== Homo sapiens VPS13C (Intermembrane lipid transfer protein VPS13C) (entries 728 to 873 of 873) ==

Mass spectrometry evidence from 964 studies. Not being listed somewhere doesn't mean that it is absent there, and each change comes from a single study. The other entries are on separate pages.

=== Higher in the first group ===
• erdafitinib-resistant vs parental — human JMSU1 bladder cancer cells — 1.8x (n=3)
• MYLIP knockdown vs non-targeting control — lysosomes isolated by Lyso-IP from human K562 CRISPRi cells (total lysosomal extract) — 1.5x (n=3)
• differentiation day 2 (48 h) vs proliferating myoblasts (day -1) — immortalized human KM155C25 skeletal muscle satellite cells — 1.3x (n=3)
• differentiation day 3 (72 h) vs proliferating myoblasts (day -1) — immortalized human KM155C25 skeletal muscle satellite cells — 1.4x (n=3)
• differentiation day 4 (96 h) vs proliferating myoblasts (day -1) — immortalized human KM155C25 skeletal muscle satellite cells — 1.5x (n=3)
• hepatocellular carcinoma tumor vs adjacent non-tumor tissue — liver tissue from patients with hepatocellular carcinoma — 1.6x (n=124)
• LNCaP prostate cancer cells vs benign RWPE-1 cells, both in MEM — human LNCaP prostate cancer cells vs human RWPE-1 benign prostate epithelial cells — 1.7x (n=3)
• day 15 of differentiation vs day 0, wild type — human LUHMES cells differentiated towards neurons in culture — 2.5x (n=3)
• lung adenocarcinoma vs matched adjacent normal lung — surgically resected lung tissue from lung adenocarcinoma patients — 2.3x (n=22)
• long-term estrogen-deprived (LTED) cells in their own estrogen-free medium vs parental cells in normal medium — human MCF7 breast cancer cells — 1.6x (n=3)
• long-term estrogen deprivation vs parental regular medium — human MCF7 breast cancer cells — 1.8x (n=3)
• palbociclib (7 days) vs DMSO, in serum-containing medium — human MDA-MB-231 breast cancer cells — 1.7x (n=2)
• palbociclib (7 days) vs DMSO, serum-free medium for the last 24 h — human MDA-MB-231 breast cancer cells — 1.7x (n=3)
• radioresistant vs parental (radiosensitive) — human MDA-MB-231 triple-negative breast cancer cells — 2.2x (n=3)
• radioresistant OE33R vs parental radiosensitive OE33P — human OE33 oesophageal adenocarcinoma cells — 1.7x (n=4)
• RMC-7977 (168 h) vs DMSO — human PANC-1 pancreatic cancer cells — 1.8x (n=3)
• day 59 duct-like organoids vs day 13 pancreatic progenitors — pancreatic cells differentiated in vitro from human embryonic stem cell line HUES8 — 1.7x (n=3)
• PC3 prostate cancer cells vs benign RWPE-1 cells, both in MEM — human PC3 prostate cancer cells vs human RWPE-1 benign prostate epithelial cells — 1.7x (n=3)
• day 18 vs day 0 of neuronal induction, 2D culture — human ReNcell neural stem cells differentiated into neurons — 1.4x (n=2)
• 10 µM TBBPA vs DMSO (8 days) — in vitro differentiated human SGBS adipocytes — 1.5x (n=4)
• retinoic acid (7 days) vs vehicle — human SH-SY5Y neuroblastoma cells — 2.6x (n=3)
• 2 days after wounding vs 1 day after wounding — full-thickness skin biopsies from leg wounds of healthy older adults — 1.3x (n=14)
• MZ1-resistant vs parental — human SUM159 breast cancer cells — 1.9x (n=4)
• SW620 vs SW480 cells — human SW620 colorectal adenocarcinoma cells vs human SW480 colorectal adenocarcinoma cells — 1.3x (n=3)
• PMA-differentiated M0 macrophages vs undifferentiated THP-1 monocytes — PMA-differentiated human THP-1 macrophages vs human THP-1 cells — 1.6x (n=3)
• 2% DMSO vs N2B27 medium without DMSO — human naive pluripotent stem cells differentiated in 2D culture toward trophectoderm — 1.9x
• Nutlin-3a (24 h) vs DMSO, in parental cells — human U2OS osteosarcoma cells — 1.8x (n=10)
• Nutlin-3a (24 h) vs DMSO, in RFX7 knock-out cells — human U2OS osteosarcoma cells — 1.6x (n=10)
• etoposide-resistant WERI-ETOR vs parental WERI-RB1 — human WERI-RB1 retinoblastoma cells — 1.6x (n=5)

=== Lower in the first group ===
• BRAF-inhibitor-resistant A375R vs parental A375, both DMSO-treated — BRAF-inhibitor-resistant human A375R melanoma cells selected with PLX4032 vs human A375 melanoma cells — 2.2x (n=4)
• tubercidin vs DMSO, SARS-CoV infected — human A549-ACE2 cells — 1.5x (n=4)
• EBV infection (2 days) vs uninfected — primary B cells isolated from human peripheral blood and cultured — 1.6x (n=3)
• EBV infection (4 days) vs uninfected — primary B cells isolated from human peripheral blood and cultured — 2.5x (n=3)
• EBV infection (7 days) vs uninfected — primary B cells isolated from human peripheral blood and cultured — 2.6x (n=3)
• EBV infection (14 days) vs uninfected — primary B cells isolated from human peripheral blood and cultured — 2.5x (n=3)
• EBV infection (28 days) vs uninfected — primary B cells isolated from human peripheral blood and cultured — 2.6x (n=3)
• BT-549 triple-negative breast cancer cells vs non-tumorigenic MCF-10A cells — human BT-549 breast cancer cells vs human MCF-10A breast epithelial cells — 2.3x (n=9)
• RS-35d (20 µM, 24 h) vs DMSO vehicle — human BxPC-3 pancreatic ductal adenocarcinoma cells — 2.2x (n=3)
• ancestral SARS-CoV-2 (7 days) vs UV-inactivated ancestral virus — human Calu-3 lung adenocarcinoma cells — 1.4x (n=3)
• ancestral SARS-CoV-2 (7 days) vs not infected — human Calu-3 lung adenocarcinoma cells — 1.3x (n=3)
• alpha variant SARS-CoV-2 (7 days) vs not infected — human Calu-3 lung adenocarcinoma cells — 1.4x (n=3)
• development group (neonates and infants) vs children and adults — brain microvessels isolated from post-mortem human cortex — 1.8x (n=10)
• 7 h after BCR stimulation vs before stimulation — primary chronic lymphocytic leukemia B cells from peripheral blood of patients, cultured ex vivo — 6.3x (n=6)
• primary colorectal carcinoma vs normal adjacent mucosa — colon tissue of patients with metastatic colorectal cancer — 2.1x (n=4)
• invasive carcinoma vs FOXJ1-negative epithelium — laser-microdissected epithelial cells from human fallopian tube lesions and high-grade serous carcinoma — 2.9x (n=6)
• indisulam (24 h) vs DMSO — human HCT116 cells — 1.7x (n=6)
• LYSET knockout vs wild type — lysosomes purified from human HEK293T cells — 1.6x (n=3)
• HNF4A DNA-binding domain deletion vs wild type, at day 16 — immature hepatocytes (day 16 of differentiation) derived from human embryonic stem cells — 1.7x (n=4)
• HCMV infection (72 h) vs mock, in ZAP knockout cells — human HFF-1 foreskin fibroblasts — 1.6x (n=4)
• 10 µM DUBTAC A1 (48 h) vs DMSO — human Huh7 cells — 1.8x (n=3)
• day 7 vs day 0 of differentiation — human imBMEP-A immortalized bone marrow erythroid progenitor cells — 2.3x (n=8)
• DMAG-17 (3 days) vs untreated — proliferative early-passage human IMR90 lung fibroblasts — 1.8x (n=3)
• iPSC 201B7 vs parental dermal fibroblasts — human induced pluripotent stem cells 201B7 vs human dermal fibroblasts HDF1388 in culture — 3.5x (n=3)
• day 4 of differentiation vs day 0 iPSCs — human Ff-I01 iPSCs differentiated into hepatocyte-like cells in 2D culture — 2x (n=2)
• day 7 of differentiation vs day 0 iPSCs — human Ff-I01 iPSCs differentiated into hepatocyte-like cells in 2D culture — 2.1x (n=3)
• chronic BRAF-inhibitor resistant vs parental, both DMSO-treated — human K029A melanoma cells — 2.2x (n=3)
• imatinib-resistant ImR vs parental K562, both drug-free — human K562 chronic myeloid leukemia cells and their imatinib-resistant derivative ImR — 1.4x (n=4)
• 10 nM R1881 vs ethanol vehicle — human LNCaP cells grown in charcoal-stripped serum medium — 1.8x (n=3)
• doxycycline-induced expanded PABPN1 (Ala16) vs vehicle — cytosolic fraction of human MB135 myoblasts with inducible PABPN1 Ala16 — 1.6x (n=3)
• co-culture with neural progenitor cells vs spheroids alone — human MCF-7 breast cancer cells FACS-sorted from 3D spheroids — 1.5x (n=4)
• MDA-MB-231 triple-negative breast cancer cells vs non-tumorigenic MCF-10A cells — human MDA-MB-231 breast cancer cells vs human MCF-10A breast epithelial cells — 1.7x (n=9)
• interferon gamma (M1 polarisation) vs M-CSF-only control — surface proteins of human monocyte-derived macrophages differentiated in culture from CD14+ blood monocytes — 2.1x (n=2)
• long-term zinc treatment vs untreated — human PC-3 prostate cancer cells — 2.8x (n=3)
• 48 h after enzymatic dissociation vs undissociated monolayer — human induced pluripotent stem cell-derived retinal pigment epithelium monolayers — 1.4x (n=3)
• enlarged cells vs contact-inhibited cells, both in palbociclib for 6 days — human RPE1 cells arrested in G1 with palbociclib — 1.5x (n=3)
• chronic vs acute stimulation at day 8 — in vitro stimulated primary human T cells — 1.8x (n=3)
• 32 °C vs 37 °C in non-silencing control cells — human U-2 OS osteosarcoma cells — 1.6x (n=4)
• 32 °C vs 37 °C in CPSF6 knockdown cells — human U-2 OS osteosarcoma cells — 1.7x (n=4)

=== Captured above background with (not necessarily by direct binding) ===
• FLAG-SPSB1 pull-down vs empty vector pull-down — anti-FLAG pull-downs from human 293FT cells — quantified only in SPSB1 bait (n=4)
• wild-type KRAS PhastID pull-down vs no-bait control — PhastID proximity-labeling streptavidin pull-downs from human A549 cells — 28x (n=3)
• KRAS G12C PhastID pull-down vs no-bait control — PhastID proximity-labeling streptavidin pull-downs from human A549 cells — 33x (n=3)
• KRAS G12D PhastID pull-down vs no-bait control — PhastID proximity-labeling streptavidin pull-downs from human A549 cells — 17x (n=3)
• KRAS G12V PhastID pull-down vs no-bait control — PhastID proximity-labeling streptavidin pull-downs from human A549 cells — 7.2x (n=3)
• ppsHA pull-down vs biotin alone — pull-downs with NeutrAvidin beads from lysates of human bone marrow stromal cells — quantified only in ppsHA (n=5)
• 3xFLAG-AMBRA1 pull-down vs 3xFLAG alone — anti-FLAG pull-downs from human BT-12 atypical teratoid rhabdoid tumor cells — quantified only in BT12 AMBRA1 (n=5)
• anti-Protrudin immunoprecipitation vs no-antibody control — immunoprecipitates from DSP-crosslinked human HCT116 cells — quantified only in Protrudin IP (n=3)
• SH-SZT2 pull-down (starved) vs SH-GFP pull-down — anti-Strep pull-downs from human HEK293 Flp-In T-REx cells inducibly expressing SH-tagged bait — 6.6x (n=6)
• APEX2-ULK1 vs APEX2 alone, both with non-targeting siRNA — APEX2 proximity-labelling streptavidin pull-downs from human HEK293 Flp-In T-REx cells — 4.3x (n=3)
• APEX2-ULK1 vs APEX2 alone, both with FIP200 siRNA — APEX2 proximity-labelling streptavidin pull-downs from human HEK293 Flp-In T-REx cells — 2.6x (n=3)
• TurboID-TMEM192 vs cytosolic TurboID-NES, both after starvation and replenishment — streptavidin pull-downs of biotinylated proteins from human Flp-In T-REx 293 cells expressing TurboID fusions — 61x (n=3)
• active ARL5A (Q70L) bait vs BioID2 alone — NeutrAvidin pull-downs of biotinylated proteins from human HEK293T cells expressing mitochondria-targeted BioID2 fusions — 4.8x (n=3)
• inactive ARL5A (T30N) bait vs BioID2 alone — NeutrAvidin pull-downs of biotinylated proteins from human HEK293T cells expressing mitochondria-targeted BioID2 fusions — 2.3x (n=3)
• active ARL5B (Q70L) bait vs BioID2 alone — NeutrAvidin pull-downs of biotinylated proteins from human HEK293T cells expressing mitochondria-targeted BioID2 fusions — 3.6x (n=3)
• BirA*-LSD1 pull-down vs BirA*-NLS — streptavidin pull-downs from human HEK293T cells transiently expressing BirA* fusion proteins — quantified only in LSD1 bait (n=3)
• ubiquitin pull-down vs empty beads — Strep-Tactin pull-downs from human HEK293T cell lysate — quantified only in ubiquitin (n=3)
• FAM134B BiCAP pull-down vs control vector pull-down, both with Torin 1 — anti-GFP BiCAP pull-downs from human HEK293T cells co-expressing V1 and V2 constructs — quantified only in FAM134B Torin (n=3)
• lysosomal APEX2 (LAMP1) vs cytosolic APEX2 (NES) — streptavidin pull-downs of APEX2-biotinylated proteins from human HEK293T cells — 3.2x (n=3)
• wild-type SGTA-BioID2 vs Myc-BioID2 — streptavidin pull-downs of biotinylated proteins from SGTA-knockout human HepG2 cells expressing BioID2 fusions — 4.6x (n=3)
• UltraID-MALT1 wild type vs UltraID-P2A-MALT1 control — streptavidin pull-downs of biotin-labelled proteins from MALT1-knockout Jurkat cells reconstituted with UltraID constructs — 3.4x (n=3)
• Flag-UBL3 pull-down vs Flag empty vector — anti-FLAG pull-downs from human MDA-MB-231 cells — 48x (n=3)
• IFNAR1-TurboID vs Lyn11-GFP-TurboID, both with IFN-α2 for 20 min — streptavidin pull-downs of biotinylated proteins from human MRC-5/hTERT lung fibroblasts expressing TurboID fusions — 10x (n=3)
• surface biotinylation pull-down vs non-biotinylated control — KMT2A-rearranged B-cell precursor acute lymphoblastic leukemia patient-derived xenograft cells isolated from spleens of NSG mice — 3.5x (n=11)
• 3D spheres enriched for cancer stem cells vs adherent 2D culture — primary high-grade serous ovarian cancer cells derived from patient ascites and cultured ex vivo — 2x (n=10)
• probe 1 vs Navtemadlin alone without probe — streptavidin-enriched proteins from human SJSA-1 cells photo-crosslinked with clickable probes — quantified only in Probe 1 (n=4)
• probe 2 vs Navtemadlin alone without probe — streptavidin-enriched proteins from human SJSA-1 cells photo-crosslinked with clickable probes — quantified only in Probe 2 (n=4)
• APEX2-ULK1 wild type vs APEX2 alone, both tethered to mitochondria — APEX2 proximity-labelling streptavidin pull-downs from human U2OS Flp-In T-REx cells expressing mitochondria-anchored FRB-FIS1 — 4.1x (n=3)

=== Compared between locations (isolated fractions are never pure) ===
• late vs early endosomes, infected without amphotericin B — Homo sapiens A549 cells — 3.2x higher (n=3)
• primary adipocytes vs stromal vascular fraction — Homo sapiens — 1.7x higher (n=7)
• immune-enriched vs tumor-enriched cellular neighborhood — archival FFPE triple-negative breast cancer tissue, laser-microdissected cellular neighborhoods — 3.6x higher (n=4)
• membrane/organelle fraction vs cytosol, resting cells — Homo sapiens CD4+ T cells — 1.7x higher (n=3)
• exomeres vs extracellular vesicle pellet, 2D culture — conditioned medium of human DiFi colorectal cancer cells — quantified only in Exomere 2D (n=3)
• fibroblastic foci vs IPF alveoli — laser-capture microdissected formalin-fixed lung tissue from humans — 2.6x higher (n=12)
• fibroblasts vs iPSCs — Homo sapiens — 3.3x higher (n=3)
• foreskin fibroblasts vs H9 embryonic stem cells — Homo sapiens — 1.7x higher (n=3)
• foreskin fibroblasts vs HS980 embryonic stem cells — Homo sapiens — 1.7x higher (n=3)
• nuclear vs cytoplasmic fraction, mock-infected — Homo sapiens foreskin fibroblasts — 3.3x lower (n=3)
• immortalized HCMEC/D3 cells vs primary HBMVEC — Homo sapiens — 1.6x lower (n=3)
• hepatic stellate cells vs hepatocytes — Homo sapiens — 4.4x higher (n=3)
• HT-29 cells vs iPSCs — Homo sapiens — 1.8x higher (n=3)
• KURAMOCHI vs CAOV3 cells — Homo sapiens — 1.7x lower (n=6)
• liver sinusoidal endothelial cells vs hepatocytes — Homo sapiens — 3.6x higher (n=3)
• monocytes vs CD8+ T cells — Homo sapiens — 1.6x higher (n=4)
• nucleus vs whole cell input — human neural stem cells — 2.2x lower (n=4)
• nucleus vs cytosol — human neural stem cells — 2.4x lower (n=4)
• islets vs exocrine tissue, non-pregnant — Homo sapiens — 1.7x higher (n=6)
• stroma vs tumor epithelium — Homo sapiens — 1.6x lower (n=15)
• RKO cells vs iPSCs — Homo sapiens — 1.6x higher (n=3)
• whole adipose tissue vs stromal vascular fraction — Homo sapiens — 1.5x higher (n=7)

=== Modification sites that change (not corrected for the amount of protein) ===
• K2427 GlyGly(K) remnant of ubiquitin and ISG15 conjugation (Q709C8): ISG15 knockdown vs control — lipid droplets isolated from oleic acid-treated, Mycobacterium tuberculosis-infected human THP-1 macrophages — 2.2x higher (n=3)
• S2485 phosphorylation (Q709C8): 10% serum (10 min) vs untreated — human cardiac myocytes (HCM) in culture — 1.5x higher (n=4)
• S2485 phosphorylation (Q709C8): 10% serum (10 min) vs untreated — human HaCaT cells — 8.1x higher (n=4)
• S3235 phosphorylation (Q709C8): CT45 siRNA vs control siRNA, untreated — human 59M ovarian cancer cells — 2.3x higher (n=4)
• S3235 phosphorylation (Q709C8): CT45 siRNA vs control siRNA, carboplatin — human 59M ovarian cancer cells — 3.6x higher (n=4)
• S3484 phosphorylation (Q709C8): 30 min anti-IgM stimulation vs unstimulated, both with DMSO solvent — human BL-2 Burkitt lymphoma cells — 2.7x higher (n=2)
• S3484 phosphorylation (Q709C8): okadaic acid vs untreated — human retinal pigment epithelial cells — 2.7x higher (n=3)
• S3516 phosphorylation (Q709C8): CRP-XL (10 µg/ml, 5 min) vs resting — washed blood platelets from healthy adult volunteers — 1.3x higher (n=5)
• S3641 phosphorylation (Q709C8): cisplatin for 24 h vs untreated, V5 control cells — human OVCAR5 ovarian cancer cells — 1.9x lower (n=4)
• S3753 phosphorylation (Q709C8): 30 min anti-IgM stimulation vs unstimulated, both with DMSO solvent — human BL-2 Burkitt lymphoma cells — 2.5x higher (n=2)
• S3753 phosphorylation (Q709C8): 10% serum (10 min) vs untreated — human DLD-1 cells — 6.7x higher (n=4)
• S3753 phosphorylation (Q709C8): 10% serum (10 min) vs untreated — human ML-1 cells — 2.5x higher (n=4)
• S463 phosphorylation (Q709C8): USP7 inhibitor (2 h) vs untreated — human retinal pigment epithelial cells — 2x higher (n=3)
• S463 phosphorylation (Q709C8): USP7 inhibitor (4 h) vs untreated — human retinal pigment epithelial cells — 2.4x higher (n=2)
• S736 phosphorylation (Q709C8): DYRK1A(WT)-SFB overexpression vs parental — human RPE-1 retinal pigment epithelial cells — 1.6x higher (n=4)
• S736 phosphorylation (Q709C8): kinase-dead DYRK1A(K188R)-SFB vs wild-type DYRK1A-SFB overexpression — human RPE-1 retinal pigment epithelial cells — 1.4x lower (n=4)
• S737 phosphorylation (Q709C8): 30 min anti-IgM stimulation vs unstimulated, both with DMSO solvent — human BL-2 Burkitt lymphoma cells — 2.4x higher (n=2)
• S737 phosphorylation (Q709C8): CRP-XL (10 µg/ml, 5 min) vs resting — washed blood platelets from healthy adult volunteers — 1.4x lower (n=5)
• S737 phosphorylation (Q709C8): advanced heart failure vs non-failing control — left ventricle myocardium of adult humans — 2.3x higher (n=8)
• S737 phosphorylation (Q709C8): brigatinib (2.5 µM, 1 h) vs untreated — human OVCAR-8 ovarian cancer cells — 2x lower (n=3)
• S737 phosphorylation (Q709C8): brigatinib (2.5 µM, 24 h) vs untreated — human OVCAR-8 ovarian cancer cells — 1.9x lower (n=3)
• S842 phosphorylation (Q709C8): kinase-dead DYRK1A(K188R)-SFB vs wild-type DYRK1A-SFB overexpression — human RPE-1 retinal pigment epithelial cells — 1.3x higher (n=4)
• S864 phosphorylation (Q709C8): 2 µM rosiglitazone vs solvent control — differentiated human SGBS adipocytes at day 12 — 1.8x higher (n=4)
• S864 phosphorylation (Q709C8): differentiated adipocytes (solvent) vs preadipocytes — differentiated human SGBS adipocytes at day 12 vs human SGBS preadipocytes — 3.8x higher (n=4)
• S872 phosphorylation (Q709C8): differentiated adipocytes (solvent) vs preadipocytes — differentiated human SGBS adipocytes at day 12 vs human SGBS preadipocytes — 5.5x higher (n=4)
• T522 phosphorylation (Q709C8): 10% serum (10 min) vs untreated — human BT-474 cells — 3.2x higher (n=4)
• T863 phosphorylation (Q709C8): differentiated adipocytes (solvent) vs preadipocytes — differentiated human SGBS adipocytes at day 12 vs human SGBS preadipocytes — 5.2x higher (n=4)
• T869 phosphorylation (Q709C8): cisplatin for 24 h vs untreated, V5-CT45 cells — human OVCAR5 ovarian cancer cells — quantified only in CT45 untreated (n=4)